## COMM domain-containing protein 5 (COMMD5) in Homo sapiens [Q9GZQ3] (entries 1 to 180 of 360)

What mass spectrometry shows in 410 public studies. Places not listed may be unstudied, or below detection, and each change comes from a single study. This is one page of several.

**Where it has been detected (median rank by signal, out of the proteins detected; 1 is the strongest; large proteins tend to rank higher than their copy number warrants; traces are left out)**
- MUTZ-3 cells: #1200 of 4200 (1 study)
- jejunal enteroids: #1800 of 6700 (1 study)
- skull: #1600 of 4200 (2 studies, 1200 to 2000)
- monocyte-derived macrophages: #1900 of 5700 (5 studies, 1700 to 2300)
- leukemic stem/progenitor cells: #2200 of 7800 (1 study)
- PSN1 cells: #2400 of 8900 (1 study)
- blood platelets: #1700 of 4100 (1 study)
- SK-BR-3 cells: #2000 of 5600 (1 study)
- mobilized peripheral blood CD34+ cells: #2500 of 8300 (1 study)
- kidney: #1900 of 4500 (3 studies, 1800 to 3000)
- cultured adipocytes: #2200 of 6000 (1 study)
- vertebra: #2100 of 5700 (1 study)
- KCNR cells: #2600 of 8700 (1 study)
- microglia: #2400 of 7200 (1 study)
- HFF-1 cells: #2300 of 6500 (2 studies, 1700 to 3000)
- MDA-MB-231-LM2 cells: #2200 of 5600 (1 study)
- EA.hy926 cells: #2700 of 7900 (2 studies, 2600 to 2700)
- mesangial cells: #2500 of 6800 (1 study)
- MAST109 cells: #2800 of 8700 (1 study)
- colon goblet cells: #2500 of 6800 (1 study)
- Mast97 cells: #2800 of 8700 (1 study)
- cholangiocytes: #2600 of 7500 (1 study)
- liver sinusoidal endothelial cells: #2500 of 6800 (1 study)
- SaOS-2 cells: #2600 of 7000 (1 study)
- SUM159PT cells: #2400 of 6000 (2 studies, 2100 to 2700)
- bronchoalveolar lavage fluid: #2100 of 4600 (1 study)
- iPSC-derived macrophages: #2500 of 6400 (2 studies, 1600 to 3300)
- kidney tubular epithelial cells: #3000 of 9200 (1 study)
- cervical squamous cell carcinoma cells: #2500 of 6300 (1 study)
- pelvis: #2300 of 5400 (1 study)
- memory T cells: #2400 of 5500 (1 study)
- endothelial colony forming cells: #2900 of 8300 (1 study)
- blood outgrowth endothelial cells: #3000 of 8300 (1 study)
- DAOY cells: #2700 of 7000 (1 study)
- articular chondrocytes: #2800 of 7200 (1 study)
- SK-OV-3 cells: #2200 of 4400 (2 studies, 1800 to 2600)
- synovial membrane: #2700 of 7000 (1 study)
- jejunal enterocytes: #2600 of 6200 (1 study)
- patient-derived tumoroids: #2700 of 6600 (1 study)
- dermal fibroblasts: #2400 of 5300 (4 studies, 2100 to 3700)
- kidney tubulointerstitium: #2800 of 6800 (1 study)
- lentoid bodies: #3100 of 8700 (1 study)
- vertebra bone marrow: #2500 of 5400 (1 study)
- T47D cells: #2500 of 5700 (4 studies, 1300 to 4000)
- breast: #2900 of 7300 (1 study)
- kidney cortex: #2700 of 6200 (1 study)
- glioblastoma: #3100 of 8300 (2 studies, 3000 to 3200)
- skin-derived mast cells: #2200 of 4100 (1 study)
- OVCAR-8 cells: #2700 of 6000 (1 study)
- GSC456 glioblastoma stem cells: #2900 of 7000 (1 study)
- A549 cells (Homo sapiens with Influenza B virus): #2500 of 5300 (1 study)
- MV4-11 cells: #2900 of 6700 (5 studies, 2200 to 3700)
- aortic endothelial cells: #3200 of 8600 (1 study)
- synovial fibroblasts: #2700 of 6000 (1 study)
- skin fibroblasts: #2900 of 6800 (2 studies, 2700 to 3000)
- kidney endothelial cells: #3200 of 8500 (1 study)
- carotid atherosclerotic plaque: #2300 of 4400 (1 study)
- neutrophils: #2000 of 3200 (3 studies, 1400 to 2300)
- exocrine pancreas: #2900 of 6700 (1 study)
- liver endothelial cells: #3300 of 8400 (1 study)
- cardiac endothelial cells: #3300 of 8400 (1 study)
- breast tumor: #2900 of 6700 (1 study)
- nasal mucosa: #2300 of 4000 (1 study)
- iPSC-derived midbrain progenitor cells: #2900 of 6700 (1 study)
- lung endothelial cells: #3300 of 8500 (1 study)
- lung: #3400 of 8800 (3 studies, 3300 to 3500)
- 1321N1 cells: #3700 of 11000 (1 study)
- liver spheroids: #2800 of 5900 (1 study)
- adrenal gland: #3000 of 6900 (2 studies, 2300 to 3700)
- A549-ACE2 cells (Homo sapiens with Severe acute respiratory syndrome-related coronavirus): #2700 of 5700 (1 study)
- lymphoma cell lines: #3500 of 9100 (1 study)
- NCI-H660 cells: #3500 of 9500 (1 study)
- hepatic stellate cells: #2900 of 6400 (1 study)
- telencephalic organoids: #2800 of 5900 (1 study)
- Caco-2 cells: #2600 of 5200 (1 study)
- myocardium: #2800 of 6000 (1 study)
- hTERT RPE-1 cells: #3200 of 7800 (2 studies, 3200 to 3300)
- pancreatic islets: #2800 of 5800 (2 studies, 2400 to 3200)
- foreskin fibroblasts: #3200 of 7200 (1 study)
- blood neutrophils: #2400 of 4000 (3 studies, 740 to 3400)
- U2OS cells: #3200 of 7000 (10 studies, middle half 2400 to 4100)
- interventricular septum: #2800 of 5400 (1 study)
- iPSC-derived midbrain dopaminergic neurons: #3100 of 6800 (2 studies, 2500 to 3700)
- liver: #2700 of 5300 (7 studies, 2300 to 4700)
- hepatocyte-like cells: #2200 of 3300 (1 study)
- brain endothelial cells: #3500 of 8500 (1 study)
- Hs 578T cells: #2800 of 5500 (1 study)
- EGI-1 cells: #2900 of 5800 (1 study)
- hepatocytes: #2500 of 4500 (3 studies, 2300 to 3300)
- A549-ACE2 cells (Homo sapiens with Severe acute respiratory syndrome coronavirus 2): #3000 of 6000 (2 studies, 2700 to 3200)
- skin organoid epidermis: #3200 of 7100 (1 study)
- SKM-1 cells: #3000 of 6000 (1 study)
- T cells: #2700 of 5100 (1 study)
- hepatic progenitor cells: #2200 of 3400 (1 study)
- colorectal tumor: #3900 of 10000 (1 study)
- fibroblasts (Homo sapiens with Murine respirovirus): #3300 of 7300 (1 study)
- cerebral cortex: #2900 of 5500 (1 study)
- bone marrow mesenchymal stromal cells: #3000 of 5800 (1 study)
- HL-60 cells: #2900 of 5500 (2 studies, 2200 to 3600)
- substantia nigra: #2800 of 5200 (1 study)
- THP-1 macrophages: #2900 of 5500 (3 studies, 2900 to 3400)
- entorhinal cortex: #2700 of 4800 (1 study)
- exocrine pancreas parenchyma: #3000 of 5900 (1 study)
- A549-ACE2 cells: #3100 of 6000 (2 studies, 2700 to 3400)
- U-87 MG cells: #3600 of 7900 (2 studies, 3300 to 3800)
- HUVEC-CS cells: #3100 of 5900 (1 study)
- left ventricle: #3300 of 6700 (2 studies, 3000 to 3600)
- CA1 region of hippocampus: #2900 of 5300 (1 study)
- MDA-MB-231 cells: #3300 of 6600 (11 studies, middle half 2900 to 3800)
- MOLM-13 cells: #3500 of 7600 (2 studies, 3100 to 3900)
- DKFZ-BT66 cells: #3100 of 5700 (1 study)
- pancreatic cancer cell lines: #2400 of 3500 (1 study)
- hESC-derived organoids: #3500 of 7200 (1 study)
- brain: #2900 of 5100 (3 studies, 2400 to 3500)
- A549 cells: #3500 of 7300 (13 studies, middle half 3000 to 4300)
- skeletal muscle myotubes: #2400 of 3600 (1 study)
- melanoma: #3500 of 7400 (2 studies, 3100 to 4000)
- germinal vesicle oocytes: #3200 of 6000 (1 study)
- transplanted colon organoids: #3400 of 6700 (1 study)
- LNCaP AI cells: #3400 of 6700 (1 study)
- fibroblasts: #3200 of 6000 (4 studies, 2600 to 5200)
- CD4+ CAR-T cells: #3000 of 5100 (1 study)
- HFFF2 cells: #3400 of 6700 (1 study)
- peripheral blood leukocytes: #2600 of 4100 (1 study)
- MCF-7 cells: #3600 of 7300 (12 studies, middle half 3200 to 3800)
- IMR-90 cells: #3600 of 7500 (1 study)
- EOL-1 cells: #3200 of 5900 (1 study)
- AML blasts: #3200 of 5800 (2 studies, 3100 to 3300)
- skin: #3000 of 5200 (3 studies, 1900 to 3300)
- naive T cells: #3100 of 5400 (1 study)
- THP-1 macrophages (Homo sapiens with Vaccinia virus): #3600 of 7200 (1 study)
- umbilical vein endothelial cells: #3300 of 6200 (2 studies, 3000 to 3600)
- iPSC-derived neurons: #3700 of 7600 (2 studies, 3600 to 3800)
- cerebral organoids: #3500 of 6900 (2 studies, 3200 to 3900)
- MM.1S cells: #3500 of 6800 (5 studies, 3000 to 5300)
- BJ-5ta cells: #3400 of 6400 (1 study)
- OV81.2 cells: #3600 of 7200 (1 study)
- SK-N-BE(2) cells: #3700 of 7600 (1 study)
- MFM223 and MDA-MB-231 cells: #3500 of 6900 (1 study)
- cortical organoids: #3000 of 4900 (1 study)
- aortic valve: #2600 of 3800 (1 study)
- intestinal organoid monolayers (Homo sapiens with microbial community): #3400 of 6300 (1 study)
- BT-549 cells: #3600 of 7000 (1 study)
- SKOV3-IP1 cells: #3400 of 6300 (1 study)
- ARPE-19 cells: #3500 of 6600 (2 studies, 3200 to 3700)
- AML cells: #3300 of 6000 (3 studies, 3200 to 3900)
- retinal pigment epithelium: #3600 of 7100 (1 study)
- HFFF-TERT fibroblasts (Homo sapiens with Human betaherpesvirus 5): #3800 of 7800 (1 study)
- MRC-5 cells: #3300 of 5900 (1 study)
- pancreatic stroma: #3200 of 5300 (1 study)
- MRC-5 cells (Homo sapiens with Simian adenovirus Y25 with Severe acute respiratory syndrome coronavirus 2): #3300 of 5900 (1 study)
- LNCaP cells: #3700 of 7400 (2 studies, 3500 to 4000)
- pelvis bone marrow: #3200 of 5500 (1 study)
- prefrontal cortex: #4000 of 8500 (1 study)
- SIG-M5 cells: #3300 of 5800 (1 study)
- A549 cells (Homo sapiens with Influenza A virus): #4000 of 8600 (3 studies, 2500 to 4800)
- HT-29 cells: #4200 of 9100 (3 studies, 4100 to 4600)
- OCI-AML3 cells: #3400 of 6000 (1 study)
- medulloblastoma: #4000 of 8200 (1 study)
- myotubes: #3100 of 4800 (1 study)
- jejunal mucosa: #3500 of 6400 (1 study)
- THP-1 cells: #3500 of 6100 (5 studies, 2600 to 4600)
- SW480 cells: #4100 of 8500 (3 studies, 3600 to 4200)
- ovarian tumor: #4000 of 8100 (2 studies, 3500 to 4500)
- coronary artery endothelial cells: #3100 of 4800 (2 studies, 2800 to 3300)
- medulloblastoma tumor: #4000 of 8300 (1 study)
- OPM-2 cells: #4000 of 8100 (1 study)
- MM6 cells: #3400 of 5900 (1 study)
- EBC-1 cells: #3800 of 7100 (1 study)
- ML-2 cells: #3400 of 5800 (1 study)
- peripheral blood leukemia cells: #3400 of 5600 (3 studies, 1500 to 3400)
- SW1463 cells: #4200 of 8600 (1 study)
- OCI-AML5 cells: #3500 of 5900 (1 study)
- HUVEC: #4200 of 8500 (3 studies, 3300 to 4300)
- PL-21 cells: #3400 of 5700 (1 study)
- DLD-1 cells: #4300 of 8900 (3 studies, 4100 to 4400)
- Huh7 cells: #4100 of 8200 (5 studies, 1200 to 5900)
- HFFF2 cells (Homo sapiens with Human betaherpesvirus 5): #3800 of 6800 (1 study)
- RKO cells: #3900 of 7200 (2 studies, 3800 to 4000)
- MDA-MB-468 cells: #3700 of 6700 (3 studies, 1900 to 6100)